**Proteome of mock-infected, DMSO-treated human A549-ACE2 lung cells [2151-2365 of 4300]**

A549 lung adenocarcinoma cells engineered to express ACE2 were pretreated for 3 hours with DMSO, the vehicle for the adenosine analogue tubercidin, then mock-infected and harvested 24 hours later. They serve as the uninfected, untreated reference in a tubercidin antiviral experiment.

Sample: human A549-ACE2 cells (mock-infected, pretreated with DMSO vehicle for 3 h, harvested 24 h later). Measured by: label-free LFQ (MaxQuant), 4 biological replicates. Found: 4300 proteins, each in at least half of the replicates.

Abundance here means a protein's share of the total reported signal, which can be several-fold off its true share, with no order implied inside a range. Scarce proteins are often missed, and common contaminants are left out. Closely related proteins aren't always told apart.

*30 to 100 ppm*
{"Gene": "AATF", "Protein": "Protein AATF"}
{"Gene": "ABHD12", "Protein": "Lysophosphatidylserine lipase ABHD12"}
{"Gene": "ABLIM1", "Protein": "Actin-binding LIM protein 1"}
{"Gene": "ACE2", "Protein": "Angiotensin-converting enzyme 2"}
{"Gene": "ADPGK", "Protein": "ADP-dependent glucokinase"}
{"Gene": "AP3S1", "Protein": "AP-3 complex subunit sigma-1"}
{"Gene": "APOO", "Protein": "MICOS complex subunit MIC26"}
{"Gene": "ARHGEF7", "Protein": "Rho guanine nucleotide exchange factor 7"}
{"Gene": "ARPP19", "Protein": "cAMP-regulated phosphoprotein 19"}
{"Gene": "ATAD1", "Protein": "Outer mitochondrial transmembrane helix translocase"}
{"Gene": "ATP5F1EP2/ATP5F1E", "Protein": "ATP synthase subunit epsilon-like protein, mitochondrial"}
{"Gene": "ATP6AP2", "Protein": "Renin receptor"}
{"Gene": "BABAM1", "Protein": "BRISC and BRCA1-A complex member 1"}
{"Gene": "BAIAP2", "Protein": "BAR/IMD domain-containing adapter protein 2"}
{"Gene": "BCL2L13", "Protein": "Bcl-2-like protein 13"}
{"Gene": "BRI3BP", "Protein": "BRI3-binding protein"}
{"Gene": "CAP2", "Protein": "Adenylyl cyclase-associated protein 2"}
{"Gene": "CARS2", "Protein": "Probable cysteine--tRNA ligase, mitochondrial"}
{"Gene": "CBX8", "Protein": "Chromobox protein homolog 8"}
{"Gene": "CDK11B", "Protein": "Cyclin-dependent kinase 11B"}
{"Gene": "CHERP", "Protein": "Calcium homeostasis endoplasmic reticulum protein"}
{"Gene": "CHMP1A", "Protein": "Charged multivesicular body protein 1a"}
{"Gene": "CHMP3", "Protein": "Charged multivesicular body protein 3"}
{"Gene": "CIAO1", "Protein": "Probable cytosolic iron-sulfur protein assembly protein CIAO1"}
{"Gene": "COA6", "Protein": "Cytochrome c oxidase assembly factor 6 homolog"}
{"Gene": "COPS6", "Protein": "COP9 signalosome complex subunit 6"}
{"Gene": "COPS8", "Protein": "COP9 signalosome complex subunit 8"}
{"Gene": "COQ9", "Protein": "Ubiquinone biosynthesis protein COQ9, mitochondrial"}
{"Gene": "CORO7", "Protein": "Coronin-7"}
{"Gene": "CSTF3", "Protein": "Cleavage stimulation factor subunit 3"}
{"Gene": "CTNNBL1", "Protein": "Beta-catenin-like protein 1"}
{"Gene": "CTR9", "Protein": "RNA polymerase-associated protein CTR9 homolog"}
{"Gene": "DAD1", "Protein": "Dolichyl-diphosphooligosaccharide--protein glycosyltransferase subunit DAD1"}
{"Gene": "DAG1", "Protein": "Dystroglycan 1"}
{"Gene": "DCPS", "Protein": "m7GpppX diphosphatase"}
{"Gene": "DDB2", "Protein": "DNA damage-binding protein 2"}
{"Gene": "DDX47", "Protein": "Probable ATP-dependent RNA helicase DDX47"}
{"Gene": "DIS3", "Protein": "Exosome complex exonuclease RRP44"}
{"Gene": "DNAJB12", "Protein": "DnaJ homolog subfamily B member 12"}
{"Gene": "DNTTIP2", "Protein": "Deoxynucleotidyltransferase terminal-interacting protein 2"}
{"Gene": "DOCK5", "Protein": "Dedicator of cytokinesis protein 5"}
{"Gene": "DUSP23", "Protein": "Dual specificity protein phosphatase 23"}
{"Gene": "EARS2", "Protein": "Nondiscriminating glutamyl-tRNA synthetase EARS2, mitochondrial"}
{"Gene": "EHBP1L1", "Protein": "EH domain-binding protein 1-like protein 1"}
{"Gene": "EMG1", "Protein": "Ribosomal RNA small subunit methyltransferase NEP1"}
{"Gene": "ENY2", "Protein": "Transcription and mRNA export factor ENY2"}
{"Gene": "ERC1", "Protein": "ELKS/Rab6-interacting/CAST family member 1"}
{"Gene": "ERGIC1", "Protein": "Endoplasmic reticulum-Golgi intermediate compartment protein 1"}
{"Gene": "ESF1", "Protein": "ESF1 homolog"}
{"Gene": "FIS1", "Protein": "Mitochondrial fission 1 protein"}
{"Gene": "FKBP8", "Protein": "Peptidyl-prolyl cis-trans isomerase FKBP8"}
{"Gene": "FNDC3B", "Protein": "Fibronectin type III domain-containing protein 3B"}
{"Gene": "FTL", "Protein": "Ferritin light chain"}
{"Gene": "FTO", "Protein": "Alpha-ketoglutarate-dependent dioxygenase FTO"}
{"Gene": "FYCO1", "Protein": "FYVE and coiled-coil domain-containing protein 1"}
{"Gene": "GAK", "Protein": "Cyclin-G-associated kinase"}
{"Gene": "GFUS", "Protein": "GDP-L-fucose synthase"}
{"Gene": "GHITM", "Protein": "Growth hormone-inducible transmembrane protein"}
{"Gene": "GNA11", "Protein": "Guanine nucleotide-binding protein subunit alpha-11"}
{"Gene": "GNL2", "Protein": "Nucleolar GTP-binding protein 2"}
{"Gene": "GNL3L", "Protein": "Guanine nucleotide-binding protein-like 3-like protein"}
{"Gene": "GRIPAP1", "Protein": "GRIP1-associated protein 1"}
{"Gene": "GTF2F2", "Protein": "General transcription factor IIF subunit 2"}
{"Gene": "GTF3C4", "Protein": "General transcription factor 3C polypeptide 4"}
{"Gene": "HOOK3", "Protein": "Protein Hook homolog 3"}
{"Gene": "HSD17B11", "Protein": "Estradiol 17-beta-dehydrogenase 11"}
{"Gene": "HSPA12A", "Protein": "Heat shock 70 kDa protein 12A"}
{"Gene": "HSPG2", "Protein": "Basement membrane-specific heparan sulfate proteoglycan core protein"}
{"Gene": "IREB2", "Protein": "Iron-responsive element-binding protein 2"}
{"Gene": "KIFC3", "Protein": "Kinesin-like protein KIFC3"}
{"Gene": "KNOP1", "Protein": "Lysine-rich nucleolar protein 1"}
{"Gene": "KNTC1", "Protein": "Kinetochore-associated protein 1"}
{"Gene": "KPNA3", "Protein": "Importin subunit alpha-4"}
{"Gene": "LACTB", "Protein": "Serine beta-lactamase-like protein LACTB, mitochondrial"}
{"Gene": "LEMD2", "Protein": "LEM domain-containing protein 2"}
{"Gene": "LIG3", "Protein": "DNA ligase 3"}
{"Gene": "LYAR", "Protein": "Cell growth-regulating nucleolar protein"}
{"Gene": "MAP2K6", "Protein": "Dual specificity mitogen-activated protein kinase kinase 6"}
{"Gene": "MAP7D1", "Protein": "MAP7 domain-containing protein 1"}
{"Gene": "MIA2", "Protein": "Melanoma inhibitory activity protein 2"}
{"Gene": "MIEN1", "Protein": "Migration and invasion enhancer 1"}
{"Gene": "MPHOSPH10", "Protein": "U3 small nucleolar ribonucleoprotein protein MPP10"}
{"Gene": "MRPL10", "Protein": "Large ribosomal subunit protein uL10m"}
{"Gene": "MRPS28", "Protein": "Small ribosomal subunit protein bS1m"}
{"Gene": "MRPS31", "Protein": "Small ribosomal subunit protein mS31"}
{"Gene": "MTX1", "Protein": "Metaxin-1"}
{"Gene": "MYO5A", "Protein": "Unconventional myosin-Va"}
{"Gene": "NBN", "Protein": "Nibrin"}
{"Gene": "NDE1", "Protein": "Nuclear distribution protein nudE homolog 1"}
{"Gene": "NDUFAF7", "Protein": "Protein arginine methyltransferase NDUFAF7, mitochondrial"}
{"Gene": "NDUFB11", "Protein": "NADH dehydrogenase [ubiquinone] 1 beta subcomplex subunit 11, mitochondrial"}
{"Gene": "NEDD8", "Protein": "Ubiquitin-like protein NEDD8"}
{"Gene": "NEK9", "Protein": "Serine/threonine-protein kinase Nek9"}
{"Gene": "NEMF", "Protein": "Ribosome quality control complex subunit NEMF"}
{"Gene": "NIF3L1", "Protein": "NIF3-like protein 1"}
{"Gene": "NIT1", "Protein": "Deaminated glutathione amidase"}
{"Gene": "NPTN", "Protein": "Neuroplastin"}
{"Gene": "NUP37", "Protein": "Nucleoporin Nup37"}
{"Gene": "NUP54", "Protein": "Nucleoporin p54"}
{"Gene": "OGFR", "Protein": "Opioid growth factor receptor"}
{"Gene": "OPTN", "Protein": "Optineurin"}
{"Gene": "OSGEP", "Protein": "tRNA N6-adenosine threonylcarbamoyltransferase"}
{"Gene": "P3H1", "Protein": "Prolyl 3-hydroxylase 1"}
{"Gene": "P4HA1", "Protein": "Prolyl 4-hydroxylase subunit alpha-1"}
{"Gene": "PAF1", "Protein": "RNA polymerase II-associated factor 1 homolog"}
{"Gene": "PDE12", "Protein": "2',5'-phosphodiesterase 12"}
{"Gene": "PDLIM7", "Protein": "PDZ and LIM domain protein 7"}
{"Gene": "PHKA1", "Protein": "Phosphorylase b kinase regulatory subunit alpha, skeletal muscle isoform"}
{"Gene": "POLR1A", "Protein": "DNA-directed RNA polymerase I subunit RPA1"}
{"Gene": "PPM1A", "Protein": "Protein phosphatase 1A"}
{"Gene": "PPP1CC", "Protein": "Serine/threonine-protein phosphatase PP1-gamma catalytic subunit"}
{"Gene": "PPP1R14B", "Protein": "Protein phosphatase 1 regulatory subunit 14B"}
{"Gene": "PPP3R1", "Protein": "Calcineurin subunit B type 1"}
{"Gene": "PPP4R1", "Protein": "Serine/threonine-protein phosphatase 4 regulatory subunit 1"}
{"Gene": "PQBP1", "Protein": "Polyglutamine-binding protein 1"}
{"Gene": "RAB21", "Protein": "Ras-related protein Rab-21"}
{"Gene": "RAB32", "Protein": "Ras-related protein Rab-32"}
{"Gene": "RAB34", "Protein": "Ras-related protein Rab-34"}
{"Gene": "RAB35", "Protein": "Ras-related protein Rab-35"}
{"Gene": "RAB5A", "Protein": "Ras-related protein Rab-5A"}
{"Gene": "RAB5B", "Protein": "Ras-related protein Rab-5B"}
{"Gene": "RABL6", "Protein": "Rab-like protein 6"}
{"Gene": "RAD21", "Protein": "Double-strand-break repair protein rad21 homolog"}
{"Gene": "RBCK1", "Protein": "RanBP-type and C3HC4-type zinc finger-containing protein 1"}
{"Gene": "RHPN2", "Protein": "Rhophilin-2"}
{"Gene": "RIOX2", "Protein": "Ribosomal oxygenase 2"}
{"Gene": "RNF20", "Protein": "E3 ubiquitin-protein ligase BRE1A"}
{"Gene": "RNF40", "Protein": "E3 ubiquitin-protein ligase BRE1B"}
{"Gene": "ROCK1", "Protein": "Rho-associated protein kinase 1"}
{"Gene": "RRP15", "Protein": "RRP15-like protein"}
{"Gene": "RRP8", "Protein": "Ribosomal RNA-processing protein 8"}
{"Gene": "RTF2", "Protein": "Replication termination factor 2"}
{"Gene": "S100A3", "Protein": "Protein S100-A3"}
{"Gene": "SCO1", "Protein": "Protein SCO1 homolog, mitochondrial"}
{"Gene": "SEPTIN10", "Protein": "Septin-10"}
{"Gene": "SERPINB9", "Protein": "Serpin B9"}
{"Gene": "SH3GLB2", "Protein": "Endophilin-B2"}
{"Gene": "SH3PXD2B", "Protein": "SH3 and PX domain-containing protein 2B"}
{"Gene": "SMAP", "Protein": "Small acidic protein"}
{"Gene": "SNRPD1", "Protein": "Small nuclear ribonucleoprotein Sm D1"}
{"Gene": "SNRPG/SNRPGP15", "Protein": "Small nuclear ribonucleoprotein G"}
{"Gene": "SPECC1", "Protein": "Cytospin-B"}
{"Gene": "SPG7", "Protein": "Mitochondrial inner membrane m-AAA protease component paraplegin"}
{"Gene": "SPTLC1", "Protein": "Serine palmitoyltransferase 1"}
{"Gene": "SRP19", "Protein": "Signal recognition particle 19 kDa protein"}
{"Gene": "SRPRA", "Protein": "Signal recognition particle receptor subunit alpha"}
{"Gene": "STXBP1", "Protein": "Syntaxin-binding protein 1"}
{"Gene": "STXBP3", "Protein": "Syntaxin-binding protein 3"}
{"Gene": "TBC1D15", "Protein": "TBC1 domain family member 15"}
{"Gene": "TEX264", "Protein": "Testis-expressed protein 264"}
{"Gene": "TGOLN2", "Protein": "Trans-Golgi network integral membrane protein 2"}
{"Gene": "TK1", "Protein": "Thymidine kinase, cytosolic"}
{"Gene": "TRA2A", "Protein": "Transformer-2 protein homolog alpha"}
{"Gene": "TRAM1", "Protein": "Translocating chain-associated membrane protein 1"}
{"Gene": "TRAPPC3", "Protein": "Trafficking protein particle complex subunit 3"}
{"Gene": "TRIP6", "Protein": "Thyroid receptor-interacting protein 6"}
{"Gene": "TRMT1L", "Protein": "tRNA (guanine(27)-N(2))-dimethyltransferase"}
{"Gene": "TRUB1", "Protein": "Pseudouridylate synthase TRUB1"}
{"Gene": "TUBA1C", "Protein": "Tubulin alpha-1C chain"}
{"Gene": "TUBGCP3", "Protein": "Gamma-tubulin complex component 3"}
{"Gene": "UBA6", "Protein": "Ubiquitin-like modifier-activating enzyme 6"}
{"Gene": "UBE2D2/UBE2D3", "Protein": "Ubiquitin-conjugating enzyme E2 D2"}
{"Gene": "UBE2V2", "Protein": "Ubiquitin-conjugating enzyme E2 variant 2"}
{"Gene": "UPP1", "Protein": "Uridine phosphorylase 1"}
{"Gene": "UQCRH/UQCRHL", "Protein": "Cytochrome b-c1 complex subunit 6, mitochondrial"}
{"Gene": "USP47", "Protein": "Ubiquitin carboxyl-terminal hydrolase 47"}
{"Gene": "USP8", "Protein": "Ubiquitin carboxyl-terminal hydrolase 8"}
{"Gene": "UTP3", "Protein": "Something about silencing protein 10"}
{"Gene": "WASH3P/WASH2P/WASHC1/…", "Protein": "Putative WAS protein family homolog 3"}
{"Gene": "WDR36", "Protein": "WD repeat-containing protein 36"}
{"Gene": "WDR77", "Protein": "Methylosome protein WDR77"}
{"Gene": "XRCC1", "Protein": "DNA repair protein XRCC1"}
{"Gene": "ZC3H14", "Protein": "Zinc finger CCCH domain-containing protein 14"}
{"Gene": "ZC3H18", "Protein": "Zinc finger CCCH domain-containing protein 18"}
{"Gene": "ZCCHC8", "Protein": "Zinc finger CCHC domain-containing protein 8"}
{"Gene": "ZNF622", "Protein": "Cytoplasmic 60S subunit biogenesis factor ZNF622"}
{"Gene": "ZW10", "Protein": "Centromere/kinetochore protein zw10 homolog"}

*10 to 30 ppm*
{"Gene": "AFG2A", "Protein": "ATPase family gene 2 protein homolog A"}
{"Gene": "C11orf54", "Protein": "Ester hydrolase C11orf54"}
{"Gene": "CCNK", "Protein": "Cyclin-K"}
{"Gene": "CMBL", "Protein": "Carboxymethylenebutenolidase homolog"}
{"Gene": "COPS7A", "Protein": "COP9 signalosome complex subunit 7a"}
{"Gene": "CRKL", "Protein": "Crk-like protein"}
{"Gene": "EIF2D", "Protein": "Eukaryotic translation initiation factor 2D"}
{"Gene": "FADS1", "Protein": "Acyl-CoA (8-3)-desaturase"}
{"Gene": "FAHD2A/FAHD2B", "Protein": "Oxaloacetate tautomerase FAHD2A, mitochondrial"}
{"Gene": "FBLL1", "Protein": "RNA 2'-O-methyltransferase FBLL1"}
{"Gene": "GFPT2", "Protein": "Glutamine--fructose-6-phosphate aminotransferase [isomerizing] 2"}
{"Gene": "GMPPB", "Protein": "Mannose-1-phosphate guanylyltransferase catalytic subunit beta"}
{"Gene": "GMPR2", "Protein": "GMP reductase 2"}
{"Gene": "HIP1", "Protein": "Huntingtin-interacting protein 1"}
{"Gene": "NACC1", "Protein": "Nucleus accumbens-associated protein 1"}
{"Gene": "NDUFB4", "Protein": "NADH dehydrogenase [ubiquinone] 1 beta subcomplex subunit 4"}
{"Gene": "NDUFS6", "Protein": "NADH dehydrogenase [ubiquinone] iron-sulfur protein 6, mitochondrial"}
{"Gene": "NLE1", "Protein": "Notchless protein homolog 1"}
{"Gene": "NPC2", "Protein": "NPC intracellular cholesterol transporter 2"}
{"Gene": "NR0B1", "Protein": "Nuclear receptor subfamily 0 group B member 1"}
{"Gene": "NUMB", "Protein": "Protein numb homolog"}
{"Gene": "PAK4", "Protein": "Serine/threonine-protein kinase PAK 4"}
{"Gene": "PFKL", "Protein": "ATP-dependent 6-phosphofructokinase, liver type"}
{"Gene": "PGM2", "Protein": "Phosphopentomutase"}
{"Gene": "PRKRA", "Protein": "Interferon-inducible double-stranded RNA-dependent protein kinase activator A"}
{"Gene": "RAE1", "Protein": "mRNA export factor RAE1"}
{"Gene": "RGS10", "Protein": "Regulator of G-protein signaling 10"}
{"Gene": "RNPS1", "Protein": "RNA-binding protein with serine-rich domain 1"}
{"Gene": "RPE", "Protein": "Ribulose-phosphate 3-epimerase"}
{"Gene": "SAFB2", "Protein": "Scaffold attachment factor B2"}
{"Gene": "SCAF4", "Protein": "SR-related and CTD-associated factor 4"}
{"Gene": "TIMM10", "Protein": "Mitochondrial import inner membrane translocase subunit Tim10"}
{"Gene": "TSC22D1", "Protein": "TSC22 domain family protein 1"}
{"Gene": "TXNDC9", "Protein": "Thioredoxin domain-containing protein 9"}
{"Gene": "VCAN", "Protein": "Versican core protein"}
{"Gene": "WDR74", "Protein": "WD repeat-containing protein 74"}
{"Gene": "WTAP", "Protein": "Pre-mRNA-splicing regulator WTAP"}
{"Gene": "XRCC4", "Protein": "DNA repair protein XRCC4"}